== CDSN (Corneodesmosin), Felis catus ==

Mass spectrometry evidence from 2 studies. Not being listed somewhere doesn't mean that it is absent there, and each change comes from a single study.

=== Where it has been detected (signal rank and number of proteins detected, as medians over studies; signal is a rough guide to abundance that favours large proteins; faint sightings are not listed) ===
connective tissue  rank 49 of 1800 (1 study)
urine  rank 140 of 200 (1 study)
skeletal muscle  rank 1300 of 2100 (1 study)